**TG 16:0_18:2_22:4**

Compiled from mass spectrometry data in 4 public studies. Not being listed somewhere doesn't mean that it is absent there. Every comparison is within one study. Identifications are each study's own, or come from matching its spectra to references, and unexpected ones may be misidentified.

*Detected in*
* blood plasma (Homo sapiens)  1 study
* retina (Mus musculus)  1 study
* lung (Mus musculus)  1 study
* lung (Mus musculus with Mycobacterium tuberculosis)  1 study
* blood plasma (Rattus norvegicus)  1 study

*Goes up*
* diabetic kidney disease vs healthy control [blood plasma of adult human donors]: 1.7-fold (n=15)

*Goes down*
* after meal vs before meal, high-fat diet [blood plasma of rats fed a high-fat diet]: 1.6-fold (n=10)